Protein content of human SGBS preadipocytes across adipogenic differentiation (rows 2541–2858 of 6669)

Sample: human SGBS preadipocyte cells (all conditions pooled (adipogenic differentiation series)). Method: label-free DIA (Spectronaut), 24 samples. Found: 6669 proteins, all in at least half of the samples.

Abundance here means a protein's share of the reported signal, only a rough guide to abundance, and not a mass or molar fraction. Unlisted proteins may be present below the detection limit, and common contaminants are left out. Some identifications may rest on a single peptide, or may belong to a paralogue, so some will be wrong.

2541. PYM1 Partner of Y14 and mago [Q9BRP8]	42 ppm
2542. NFKB1 Nuclear factor NF-kappa-B p105 subunit [P19838]	42 ppm
2543. GDE1 Glycerophosphodiester phosphodiesterase 1 [Q9NZC3]	42 ppm
2544. SRP19 Signal recognition particle 19 kDa protein [P09132]	42 ppm
2545. CASP3 Caspase-3 [P42574]	42 ppm
2546. PLTP Phospholipid transfer protein [P55058]	42 ppm, seen in 23 of 24
2547. NT5DC1 5'-nucleotidase domain-containing protein 1 [Q5TFE4]	42 ppm
2548. APPL1 DCC-interacting protein 13-alpha [Q9UKG1]	42 ppm
2549. SF3A1 Splicing factor 3A subunit 1 [Q15459]	42 ppm
2550. VPS36 Vacuolar protein-sorting-associated protein 36 [Q86VN1]	42 ppm
2551. GTF2I General transcription factor II-I [P78347]	42 ppm
2552. MRPL10 Large ribosomal subunit protein uL10m [Q7Z7H8]	41 ppm
2553. BLOC1S1 Biogenesis of lysosome-related organelles complex 1 subunit 1 [P78537]	41 ppm
2554. CAP2 Adenylyl cyclase-associated protein 2 [P40123]	41 ppm
2555. PCBP3 Poly(rC)-binding protein 3 [P57721]	41 ppm, seen in 17 of 24
2556. ATP5PF ATP synthase peripheral stalk subunit F6, mitochondrial [P18859]	41 ppm
2557. RABGGTA Geranylgeranyl transferase type-2 subunit alpha [Q92696]	41 ppm
2558. KPNA4 Importin subunit alpha-3 [O00629]	41 ppm
2559. ATXN10 Ataxin-10 [Q9UBB4]	41 ppm
2560. PPP2R5E Serine/threonine-protein phosphatase 2A 56 kDa regulatory subunit epsilon isoform [Q16537]	41 ppm
2561. UBE4A Ubiquitin conjugation factor E4 A [Q14139]	41 ppm
2562. CD9 CD9 antigen [P21926]	41 ppm
2563. NUP98 Nuclear pore complex protein Nup98-Nup96 [P52948]	41 ppm
2564. PIP4K2B Phosphatidylinositol 5-phosphate 4-kinase type-2 beta [P78356]	41 ppm
2565. ABHD11 sn-1-specific diacylglycerol lipase ABHD11 [Q8NFV4]	41 ppm
2566. UQCR11 Cytochrome b-c1 complex subunit 10 [O14957]	41 ppm, seen in 23 of 24
2567. DDX19A ATP-dependent RNA helicase DDX19A [Q9NUU7]	41 ppm
2568. DAG1 Dystroglycan 1 [Q14118]	41 ppm
2569. CHMP7 Charged multivesicular body protein 7 [Q8WUX9]	41 ppm
2570. HSD17B8 (3R)-3-hydroxyacyl-CoA dehydrogenase [Q92506]	41 ppm, seen in 21 of 24
2571. RECQL ATP-dependent DNA helicase Q1 [P46063]	41 ppm
2572. QRSL1 Glutamyl-tRNA(Gln) amidotransferase subunit A, mitochondrial [Q9H0R6]	41 ppm
2573. THRSP Thyroid hormone-inducible hepatic protein [Q92748]	41 ppm, seen in 17 of 24
2574. SIRT5 NAD-dependent protein deacylase sirtuin-5, mitochondrial [Q9NXA8]	41 ppm
2575. NDUFB1 NADH dehydrogenase [ubiquinone] 1 beta subcomplex subunit 1 [O75438]	41 ppm
2576. PPP2R2D Serine/threonine-protein phosphatase 2A 55 kDa regulatory subunit B delta isoform [Q66LE6]	41 ppm
2577. MOCS2 Molybdopterin synthase catalytic subunit [O96007]	41 ppm, seen in 21 of 24
2578. EIF2B4 Translation initiation factor eIF2B subunit delta [Q9UI10]	41 ppm
2579. MMS19 MMS19 nucleotide excision repair protein homolog [Q96T76]	41 ppm
2580. CBX1 Chromobox protein homolog 1 [P83916]	41 ppm
2581. HSPA12A Heat shock 70 kDa protein 12A [O43301]	41 ppm
2582. XRN2 5'-3' exoribonuclease 2 [Q9H0D6]	41 ppm
2583. SORBS3 Vinexin [O60504]	41 ppm
2584. ATP6V1D V-type proton ATPase subunit D [Q9Y5K8]	41 ppm
2585. TXLNG Gamma-taxilin [Q9NUQ3]	41 ppm
2586. RASIP1 Ras-interacting protein 1 [Q5U651]	41 ppm, seen in 12 of 24
2587. PDE4D 3',5'-cyclic-AMP phosphodiesterase 4D [Q08499]	41 ppm
2588. OS9 Protein OS-9 [Q13438]	41 ppm
2589. BCLAF1 Bcl-2-associated transcription factor 1 [Q9NYF8]	41 ppm
2590. EPB41L1 Band 4.1-like protein 1 [Q9H4G0]	41 ppm
2591. NRBP1 Nuclear receptor-binding protein [Q9UHY1]	41 ppm
2592. GABARAP Gamma-aminobutyric acid receptor-associated protein [O95166]	41 ppm
2593. CIAPIN1 Anamorsin [Q6FI81]	41 ppm
2594. SEC62 Translocation protein SEC62 [Q99442]	41 ppm
2595. MRTO4 mRNA turnover protein 4 homolog [Q9UKD2]	41 ppm
2596. MAOB Amine oxidase [flavin-containing] B [P27338]	41 ppm, seen in 20 of 24
2597. MRPL22 Large ribosomal subunit protein uL22m [Q9NWU5]	41 ppm
2598. RRP1 Ribosomal RNA processing protein 1 homolog A [P56182]	41 ppm
2599. S100A12 Protein S100-A12 [P80511]	41 ppm
2600. GRK3 G protein-coupled receptor kinase 3 [P35626]	40 ppm
2601. RNASET2 Ribonuclease T2 [O00584]	40 ppm
2602. CST3 Cystatin-C [P01034]	40 ppm
2603. DHRS7B Dehydrogenase/reductase SDR family member 7B [Q6IAN0]	40 ppm
2604. AOX1 Aldehyde oxidase [Q06278]	40 ppm, seen in 23 of 24
2605. LCMT1 Leucine carboxyl methyltransferase 1 [Q9UIC8]	40 ppm
2606. FHIP1B FHF complex subunit HOOK-interacting protein 1B [Q8N612]	40 ppm, seen in 19 of 24
2607. POLR2M DNA-directed RNA polymerase II subunit GRINL1A, isoforms 4/5 [Q6EEV4]	40 ppm
2608. RAB30 Ras-related protein Rab-30 [Q15771]	40 ppm
2609. VPS45 Vacuolar protein sorting-associated protein 45 [Q9NRW7]	40 ppm
2610. GOLGA3 Golgin subfamily A member 3 [Q08378]	40 ppm
2611. TIMP2 Metalloproteinase inhibitor 2 [P16035]	40 ppm
2612. GAMT Guanidinoacetate N-methyltransferase [Q14353]	40 ppm
2613. ADSS2 Adenylosuccinate synthetase isozyme 2 [P30520]	40 ppm
2614. HSPBP1 Hsp70-binding protein 1 [Q9NZL4]	40 ppm
2615. SDHD Succinate dehydrogenase [ubiquinone] cytochrome b small subunit, mitochondrial [O14521]	40 ppm
2616. CNN1 Calponin-1 [P51911]	40 ppm
2617. PROCR Endothelial protein C receptor [Q9UNN8]	40 ppm
2618. MAPK3 Mitogen-activated protein kinase 3 [P27361]	40 ppm
2619. CD55 Complement decay-accelerating factor [P08174]	40 ppm
2620. MRPL46 Large ribosomal subunit protein mL46 [Q9H2W6]	40 ppm
2621. TTC38 Tetratricopeptide repeat protein 38 [Q5R3I4]	40 ppm
2622. PTRHD1 Putative peptidyl-tRNA hydrolase PTRHD1 [Q6GMV3]	40 ppm
2623. SEPTIN8 Septin-8 [Q92599]	40 ppm
2624. AUH Methylglutaconyl-CoA hydratase, mitochondrial [Q13825]	40 ppm
2625. LUC7L2 Putative RNA-binding protein Luc7-like 2 [Q9Y383]	40 ppm
2626. CAMKK2 Calcium/calmodulin-dependent protein kinase kinase 2 [Q96RR4]	40 ppm
2627. QPCTL Glutaminyl-peptide cyclotransferase-like protein [Q9NXS2]	40 ppm
2628. CUTC Copper homeostasis protein cutC homolog [Q9NTM9]	40 ppm
2629. ESYT2 Extended synaptotagmin-2 [A0FGR8]	40 ppm
2630. GOLGA2 Golgin subfamily A member 2 [Q08379]	40 ppm
2631. TPD52L1 Tumor protein D53 [Q16890]	40 ppm, seen in 23 of 24
2632. PRPF4 U4/U6 small nuclear ribonucleoprotein Prp4 [O43172]	40 ppm
2633. CDC42BPB Serine/threonine-protein kinase MRCK beta [Q9Y5S2]	40 ppm
2634. CUL4B Cullin-4B [Q13620]	40 ppm
2635. VPS16 Vacuolar protein sorting-associated protein 16 homolog [Q9H269]	40 ppm
2636. CD2BP2 CD2 antigen cytoplasmic tail-binding protein 2 [O95400]	40 ppm
2637. ENSG00000254692 ENSG00000254692 readthrough, Transmembrane 9 superfamily member [E9PSI1]	40 ppm
2638. TRIM32 E3 ubiquitin-protein ligase TRIM32 [Q13049]	40 ppm
2639. UBTF Nucleolar transcription factor 1 [P17480]	40 ppm
2640. EMC1 ER membrane protein complex subunit 1 [Q8N766]	40 ppm
2641. LEMD3 Inner nuclear membrane protein Man1 [Q9Y2U8]	40 ppm
2642. MMP24OS Protein MMP24OS [A0A0U1RRL7]	40 ppm
2643. MKRN2 E3 ubiquitin-protein ligase makorin-2 [Q9H000]	40 ppm
2644. CSNK2B Casein kinase II subunit beta [P67870]	40 ppm
2645. ATXN2L Ataxin-2-like protein [Q8WWM7]	40 ppm
2646. HABP4 Intracellular hyaluronan-binding protein 4 [Q5JVS0]	40 ppm
2647. ITGA6 Integrin alpha-6 [P23229]	40 ppm, seen in 20 of 24
2648. TCOF1 Treacle protein [Q13428]	39 ppm
2649. PRKACB cAMP-dependent protein kinase catalytic subunit beta [P22694]	39 ppm
2650. DAB2 Disabled homolog 2 [P98082]	39 ppm
2651. ERGIC3 Endoplasmic reticulum-Golgi intermediate compartment protein 3 [Q9Y282]	39 ppm
2652. CNRIP1 CB1 cannabinoid receptor-interacting protein 1 [Q96F85]	39 ppm
2653. S100B Protein S100-B [P04271]	39 ppm, seen in 18 of 24
2654. TRIM16 Tripartite motif-containing protein 16 [O95361]	39 ppm
2655. ECPAS Proteasome adapter and scaffold protein ECM29 [Q5VYK3]	39 ppm
2656. NUP153 Nuclear pore complex protein Nup153 [P49790]	39 ppm
2657. MAP1LC3A Microtubule-associated protein 1 light chain 3 alpha [Q9H492]	39 ppm
2658. EIF4EBP2 Eukaryotic translation initiation factor 4E-binding protein 2 [Q13542]	39 ppm
2659. VMA12 Vacuolar ATPase assembly protein VMA12 [Q8N511]	39 ppm
2660. MRPL15 Large ribosomal subunit protein uL15m [Q9P015]	39 ppm
2661. NIPSNAP1 Protein NipSnap homolog 1 [Q9BPW8]	39 ppm, seen in 23 of 24
2662. SEPTIN2 Septin-2 [Q15019]	39 ppm
2663. CDK9 Cyclin-dependent kinase 9 [P50750]	39 ppm
2664. CUL1 Cullin-1 [Q13616]	39 ppm
2665. MFSD10 Major facilitator superfamily domain-containing protein 10 [Q14728]	39 ppm
2666. TMEM30A Cell cycle control protein 50A [Q9NV96]	39 ppm
2667. TFAM Transcription factor A, mitochondrial [Q00059]	39 ppm
2668. MTHFD1L Isoform of Q6UB35, Formyltetrahydrofolate synthetase [B7ZM99]	39 ppm
2669. COPS7B COP9 signalosome complex subunit 7b [Q9H9Q2]	39 ppm
2670. LDHD Probable D-lactate dehydrogenase, mitochondrial [Q86WU2]	39 ppm, seen in 22 of 24
2671. H1-0 Histone H1.0 [P07305]	39 ppm
2672. GNAQ Guanine nucleotide-binding protein G(q) subunit alpha [P50148]	39 ppm
2673. TMEM222 Transmembrane protein 222 [Q9H0R3]	39 ppm, seen in 16 of 24
2674. DYM Dymeclin [Q7RTS9]	39 ppm
2675. ASAP1 Arf-GAP with SH3 domain, ANK repeat and PH domain-containing protein 1 [Q9ULH1]	39 ppm
2676. HMGB3 High mobility group protein B3 [O15347]	39 ppm
2677. PTGIS Prostacyclin synthase [Q16647]	39 ppm
2678. NUDT4B/NUDT4 Diphosphoinositol polyphosphate phosphohydrolase NUDT4B [A0A024RBG1]	39 ppm
2679. SRXN1 Sulfiredoxin-1 [Q9BYN0]	39 ppm
2680. DPY19L1 Isoform of Q2PZI1, Probable C-mannosyltransferase DPY19L1 [A0A1B0GW05]	39 ppm
2681. CLPB Mitochondrial disaggregase [Q9H078]	39 ppm
2682. DDX47 Probable ATP-dependent RNA helicase DDX47 [Q9H0S4]	39 ppm
2683. AUP1 Lipid droplet-regulating VLDL assembly factor AUP1 [Q9Y679]	39 ppm
2684. MMAA Methylmalonic aciduria type A protein, mitochondrial [Q8IVH4]	39 ppm
2685. ATP5IF1 ATPase inhibitor, mitochondrial [Q9UII2]	39 ppm, seen in 18 of 24
2686. PRKRA Interferon-inducible double-stranded RNA-dependent protein kinase activator A [O75569]	39 ppm
2687. HCCS Holocytochrome c-type synthase [P53701]	39 ppm
2688. CLPTM1L Lipid scramblase CLPTM1L [Q96KA5]	39 ppm
2689. PDF Peptide deformylase, mitochondrial [Q9HBH1]	39 ppm, seen in 23 of 24
2690. ALG2 Alpha-1,3/1,6-mannosyltransferase ALG2 [Q9H553]	39 ppm
2691. YIPF5 Protein YIPF5 [Q969M3]	39 ppm
2692. TAOK3 Serine/threonine-protein kinase TAO3 [Q9H2K8]	39 ppm
2693. STX10 Syntaxin-10 [O60499]	39 ppm
2694. ZC3H15 Zinc finger CCCH domain-containing protein 15 [Q8WU90]	38 ppm
2695. LIN7A Protein lin-7 homolog A [O14910]	38 ppm
2696. PHAF1 Phagosome assembly factor 1 [Q9BSU1]	38 ppm, seen in 22 of 24
2697. PUS1 Pseudouridylate synthase 1 homolog [Q9Y606]	38 ppm
2698. NUDT16L1 Tudor-interacting repair regulator protein [Q9BRJ7]	38 ppm
2699. NT5C2 Cytosolic purine 5'-nucleotidase [P49902]	38 ppm
2700. ATPAF2 ATP synthase mitochondrial F1 complex assembly factor 2 [Q8N5M1]	38 ppm, seen in 21 of 24
2701. SERINC1 Serine incorporator 1 [Q9NRX5]	38 ppm
2702. TBC1D17 TBC1 domain family member 17 [Q9HA65]	38 ppm
2703. LY75 Lymphocyte antigen 75 [O60449]	38 ppm, seen in 15 of 24
2704. EXOC1 Exocyst complex component 1 [Q9NV70]	38 ppm
2705. PHYH Phytanoyl-CoA dioxygenase, peroxisomal [O14832]	38 ppm
2706. PACSIN2 Protein kinase C and casein kinase substrate in neurons protein 2 [Q9UNF0]	38 ppm
2707. CNOT3 CCR4-NOT transcription complex subunit 3 [O75175]	38 ppm
2708. TMEM104 Transmembrane protein 104 [Q8NE00]	38 ppm, seen in 22 of 24
2709. SQLE Squalene monooxygenase [Q14534]	38 ppm, seen in 23 of 24
2710. SLC25A6 ADP/ATP translocase 3 [P12236]	38 ppm
2711. GALT Galactose-1-phosphate uridylyltransferase [P07902]	38 ppm, seen in 22 of 24
2712. CALCOCO1 Calcium-binding and coiled-coil domain-containing protein 1 [Q9P1Z2]	38 ppm
2713. ACOT2 Acyl-coenzyme A thioesterase 2, mitochondrial [P49753]	38 ppm
2714. KLHDC8B Kelch domain-containing protein 8B [Q8IXV7]	38 ppm, seen in 21 of 24
2715. NAA35 N-alpha-acetyltransferase 35, NatC auxiliary subunit [Q5VZE5]	38 ppm
2716. PAF1 RNA polymerase II-associated factor 1 homolog [Q8N7H5]	38 ppm
2717. TARS2 Threonine--tRNA ligase, mitochondrial [Q9BW92]	38 ppm
2718. PTRH2 Peptidyl-tRNA hydrolase 2, mitochondrial [Q9Y3E5]	38 ppm
2719. VCAM1 Vascular cell adhesion protein 1 [P19320]	38 ppm
2720. BSCL2 Seipin [Q96G97]	38 ppm
2721. FTO Alpha-ketoglutarate-dependent dioxygenase FTO [Q9C0B1]	38 ppm
2722. NDUFA1 NADH dehydrogenase [ubiquinone] 1 alpha subcomplex subunit 1 [O15239]	38 ppm
2723. COQ10B Coenzyme Q-binding protein COQ10 homolog B, mitochondrial [Q9H8M1]	38 ppm
2724. RIMOC1 RAB7A-interacting MON1-CCZ1 complex subunit 1 [A6NDU8]	38 ppm
2725. XPO7 Exportin-7 [Q9UIA9]	38 ppm
2726. ERMP1 Endoplasmic reticulum metallopeptidase 1 [Q7Z2K6]	38 ppm
2727. MPZL1 Myelin protein zero-like protein 1 [O95297]	38 ppm
2728. STK25 Serine/threonine-protein kinase 25 [O00506]	38 ppm
2729. GEMIN5 Gem-associated protein 5 [Q8TEQ6]	38 ppm
2730. SNRPB2 U2 small nuclear ribonucleoprotein B'' [P08579]	38 ppm
2731. CA4 Isoform of P22748, Carbonate dehydratase IV [K7ENI8]	38 ppm, seen in 21 of 24
2732. TMEM164 Transmembrane protein 164 [Q5U3C3]	38 ppm, seen in 18 of 24
2733. SAT2 Thialysine N-epsilon-acetyltransferase [Q96F10]	38 ppm
2734. DPAGT1 UDP-N-acetylglucosamine--dolichyl-phosphate N-acetylglucosaminephosphotransferase [Q9H3H5]	38 ppm
2735. MBLAC2 Acyl-coenzyme A thioesterase MBLAC2 [Q68D91]	38 ppm
2736. ARMC10 Armadillo repeat-containing protein 10 [Q8N2F6]	38 ppm
2737. SNTB1 Beta-1-syntrophin [Q13884]	38 ppm
2738. CNOT10 CCR4-NOT transcription complex subunit 10 [Q9H9A5]	38 ppm
2739. MLST8 Target of rapamycin complex subunit LST8 [Q9BVC4]	38 ppm
2740. SEMA7A Semaphorin-7A [O75326]	38 ppm, seen in 23 of 24
2741. TMEM214 Transmembrane protein 214 [Q6NUQ4]	38 ppm
2742. ASDURF ASNSD1 upstream open reading frame protein [L0R819]	38 ppm
2743. G0S2 G0/G1 switch protein 2 [P27469]	38 ppm, seen in 21 of 24
2744. PKN2 Serine/threonine-protein kinase N2 [Q16513]	38 ppm
2745. LIMA1 LIM domain and actin-binding protein 1 [Q9UHB6]	38 ppm
2746. BRIX1 Ribosome biogenesis protein BRX1 homolog [Q8TDN6]	38 ppm
2747. AARSD1 Alanyl-tRNA editing protein Aarsd1 [Q9BTE6]	38 ppm
2748. PPIH Peptidyl-prolyl cis-trans isomerase H [O43447]	38 ppm
2749. ZC3H7B Zinc finger CCCH domain-containing protein 7B [Q9UGR2]	37 ppm
2750. MRPS12 Small ribosomal subunit protein uS12m [O15235]	37 ppm
2751. SCYL1 N-terminal kinase-like protein [Q96KG9]	37 ppm
2752. TANGO2 Transport and Golgi organization protein 2 homolog [Q6ICL3]	37 ppm
2753. CRK Adapter molecule crk [P46108]	37 ppm
2754. CCDC47 PAT complex subunit CCDC47 [Q96A33]	37 ppm
2755. GORASP1 Golgi reassembly-stacking protein 1 [Q9BQQ3]	37 ppm
2756. API5 Apoptosis inhibitor 5 [Q9BZZ5]	37 ppm
2757. SLC16A7 Monocarboxylate transporter 2 [O60669]	37 ppm
2758. PTPRF Receptor-type tyrosine-protein phosphatase F [P10586]	37 ppm
2759. CRABP2 Cellular retinoic acid-binding protein 2 [P29373]	37 ppm, seen in 23 of 24
2760. CD2AP CD2-associated protein [Q9Y5K6]	37 ppm
2761. EIF2A Eukaryotic translation initiation factor 2A [Q9BY44]	37 ppm
2762. KTI12 Protein KTI12 homolog [Q96EK9]	37 ppm
2763. UNG Uracil-DNA glycosylase [P13051]	37 ppm
2764. MIEN1 Migration and invasion enhancer 1 [Q9BRT3]	37 ppm
2765. TJP1 Tight junction protein 1 [Q07157]	37 ppm
2766. GPT Alanine aminotransferase 1 [P24298]	37 ppm, seen in 19 of 24
2767. EMC9 ER membrane protein complex subunit 9 [Q9Y3B6]	37 ppm
2768. ARHGEF11 Rho guanine nucleotide exchange factor 11 [O15085]	37 ppm
2769. SNX17 Sorting nexin-17 [Q15036]	37 ppm
2770. GRWD1 Glutamate-rich WD repeat-containing protein 1 [Q9BQ67]	37 ppm
2771. PPP2R5C Serine/threonine-protein phosphatase 2A 56 kDa regulatory subunit gamma isoform [Q13362]	37 ppm
2772. NAV1 Neuron navigator 1 [Q8NEY1]	37 ppm
2773. ELP3 Elongator complex protein 3 [Q9H9T3]	37 ppm
2774. POMP Proteasome maturation protein [Q9Y244]	37 ppm
2775. CPPED1 Serine/threonine-protein phosphatase CPPED1 [Q9BRF8]	37 ppm
2776. NEDD4L E3 ubiquitin-protein ligase NEDD4-like [Q96PU5]	37 ppm
2777. KIRREL1 Kin of IRRE-like protein 1 [Q96J84]	37 ppm
2778. FAM241A Uncharacterized protein FAM241A [Q8N8J7]	37 ppm
2779. CHID1 Chitinase domain-containing protein 1 [Q9BWS9]	37 ppm
2780. AKR1B15/AKR1B10 Aldo-keto reductase family 1 member B15 [C9JRZ8]	37 ppm
2781. CEBPA CCAAT/enhancer-binding protein alpha [P49715]	37 ppm, seen in 21 of 24
2782. CTR9 RNA polymerase-associated protein CTR9 homolog [Q6PD62]	37 ppm
2783. ITGA1 Integrin alpha-1 [P56199]	37 ppm
2784. CDC42BPA Serine/threonine-protein kinase MRCK alpha [Q5VT25]	37 ppm
2785. ATG16L1 Autophagy-related protein 16-1 [Q676U5]	37 ppm
2786. PLXNA1 Plexin-A1 [Q9UIW2]	37 ppm
2787. MRPS17 Small ribosomal subunit protein uS17m [Q9Y2R5]	37 ppm
2788. THEM6 Protein THEM6 [Q8WUY1]	37 ppm, seen in 22 of 24
2789. GOLGA5 Golgin subfamily A member 5 [Q8TBA6]	37 ppm
2790. ADA Adenosine deaminase [P00813]	37 ppm
2791. ECE1 Endothelin-converting enzyme 1 [P42892]	37 ppm
2792. EML2 Echinoderm microtubule-associated protein-like 2 [O95834]	37 ppm
2793. ACSL5 Long-chain-fatty-acid--CoA ligase 5 [Q9ULC5]	37 ppm, seen in 23 of 24
2794. NDRG3 Protein NDRG3 [Q9UGV2]	37 ppm
2795. BOP1 Ribosome biogenesis protein BOP1 [Q14137]	37 ppm
2796. LACTB Serine beta-lactamase-like protein LACTB, mitochondrial [P83111]	37 ppm
2797. TIGAR Fructose-2,6-bisphosphatase TIGAR [Q9NQ88]	37 ppm
2798. MRPS26 Small ribosomal subunit protein mS26 [Q9BYN8]	37 ppm
2799. STXBP3 Syntaxin-binding protein 3 [O00186]	37 ppm
2800. CTSF Cathepsin F [Q9UBX1]	37 ppm
2801. RAB35 Ras-related protein Rab-35 [Q15286]	37 ppm
2802. CIRBP Cold-inducible RNA-binding protein [Q14011]	37 ppm
2803. COPS6 COP9 signalosome complex subunit 6 [Q7L5N1]	37 ppm
2804. CLASP1 CLIP-associating protein 1 [Q7Z460]	37 ppm
2805. RAB32 Ras-related protein Rab-32 [Q13637]	37 ppm
2806. HS2ST1 Heparan sulfate 2-O-sulfotransferase 1 [Q7LGA3]	37 ppm
2807. ATP6V1C1 V-type proton ATPase subunit C 1 [P21283]	37 ppm
2808. TRIOBP TRIO and F-actin-binding protein [Q9H2D6]	37 ppm
2809. FAR1 Fatty acyl-CoA reductase 1 [Q8WVX9]	37 ppm
2810. TREX1 Three-prime repair exonuclease 1 [Q9NSU2]	37 ppm, seen in 23 of 24
2811. ZPR1 Zinc finger protein ZPR1 [O75312]	37 ppm
2812. CCDC80 Coiled-coil domain-containing protein 80 [Q76M96]	37 ppm
2813. DNAJB2 DnaJ homolog subfamily B member 2 [P25686]	36 ppm
2814. TMEM205 Transmembrane protein 205 [Q6UW68]	36 ppm
2815. MRPL55 Large ribosomal subunit protein mL55 [Q7Z7F7]	36 ppm
2816. COL5A2 Collagen alpha-2(V) chain [P05997]	36 ppm
2817. SMYD5 Protein-lysine N-trimethyltransferase SMYD5 [Q6GMV2]	36 ppm
2818. ACOX3 Peroxisomal acyl-coenzyme A oxidase 3 [O15254]	36 ppm
2819. KIF2A Kinesin-like protein KIF2A [O00139]	36 ppm
2820. MRPS31 Small ribosomal subunit protein mS31 [Q92665]	36 ppm
2821. EEA1 Early endosome antigen 1 [Q15075]	36 ppm
2822. EARS2 Nondiscriminating glutamyl-tRNA synthetase EARS2, mitochondrial [Q5JPH6]	36 ppm
2823. ABCD1 ATP-binding cassette sub-family D member 1 [P33897]	36 ppm
2824. BYSL Bystin [Q13895]	36 ppm
2825. MYC Myc proto-oncogene protein [P01106]	36 ppm
2826. FIS1 Mitochondrial fission 1 protein [Q9Y3D6]	36 ppm
2827. ADAM12 Disintegrin and metalloproteinase domain-containing protein 12 [O43184]	36 ppm
2828. BAK1 Bcl-2 homologous antagonist/killer [Q16611]	36 ppm
2829. PUM1 Pumilio homolog 1 [Q14671]	36 ppm
2830. FCGRT IgG receptor FcRn large subunit p51 [P55899]	36 ppm
2831. RNF13 E3 ubiquitin-protein ligase RNF13 [O43567]	36 ppm, seen in 23 of 24
2832. EIPR1 EARP and GARP complex-interacting protein 1 [Q53HC9]	36 ppm
2833. CC2D1A Coiled-coil and C2 domain-containing protein 1A [Q6P1N0]	36 ppm
2834. POLR2B DNA-directed RNA polymerase II subunit RPB2 [P30876]	36 ppm
2835. SEC24D Protein transport protein Sec24D [O94855]	36 ppm
2836. OCRL Inositol polyphosphate 5-phosphatase OCRL [Q01968]	36 ppm
2837. MBNL1 Muscleblind-like protein 1 [Q9NR56]	36 ppm
2838. NAA10 N-alpha-acetyltransferase 10 [P41227]	36 ppm
2839. RETREG3 Reticulophagy regulator 3 [Q86VR2]	36 ppm
2840. CORO7 Coronin-7 [P57737]	36 ppm
2841. HSPB8 Heat shock protein beta-8 [Q9UJY1]	36 ppm, seen in 23 of 24
2842. MRPL1 Large ribosomal subunit protein uL1m [Q9BYD6]	36 ppm
2843. LEO1 RNA polymerase-associated protein LEO1 [Q8WVC0]	36 ppm
2844. BAG3 BAG family molecular chaperone regulator 3 [O95817]	36 ppm
2845. RAB4A Ras-related protein Rab-4A [P20338]	36 ppm
2846. RHEB GTP-binding protein Rheb [Q15382]	36 ppm
2847. D2HGDH D-2-hydroxyglutarate dehydrogenase, mitochondrial [Q8N465]	36 ppm
2848. CRKL Crk-like protein [P46109]	36 ppm
2849. TES Testin [Q9UGI8]	36 ppm
2850. PIH1D1 PIH1 domain-containing protein 1 [Q9NWS0]	36 ppm
2851. BCS1L Mitochondrial chaperone BCS1 [Q9Y276]	36 ppm
2852. CKAP5 Cytoskeleton-associated protein 5 [Q14008]	36 ppm
2853. CD46 Membrane cofactor protein [P15529]	36 ppm
2854. EIF2B1 Translation initiation factor eIF2B subunit alpha [Q14232]	36 ppm
2855. AKT2 RAC-beta serine/threonine-protein kinase [P31751]	36 ppm
2856. NOB1 RNA-binding protein NOB1 [Q9ULX3]	36 ppm
2857. LARP4B La-related protein 4B [Q92615]	36 ppm
2858. PPP1R1A Protein phosphatase 1 regulatory subunit 1A [Q13522]	36 ppm, seen in 18 of 24